Oryza sativa MDAR4 – Monodehydroascorbate reductase 4, cytosolic [Q6ZJ08]

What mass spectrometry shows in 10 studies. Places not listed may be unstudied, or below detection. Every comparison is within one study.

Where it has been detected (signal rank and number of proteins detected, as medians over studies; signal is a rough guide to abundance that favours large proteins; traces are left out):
leaf: no. 280 of 6800 (6 studies, 95 to 2300)
seed: no. 390 of 6000 (1 study)
anther: no. 280 of 1700 (1 study)
cultured cells: no. 500 of 1900 (1 study)
seedling: no. 800 of 4200 (1 study)
shoot: no. 1000 of 4300 (1 study)
shoot (Oryza sativa with Rhizoctonia solani): no. 1300 of 4300 (1 study)

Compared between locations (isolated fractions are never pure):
Oryza sativa | seed vs leaf | 2.3-fold lower (n=3)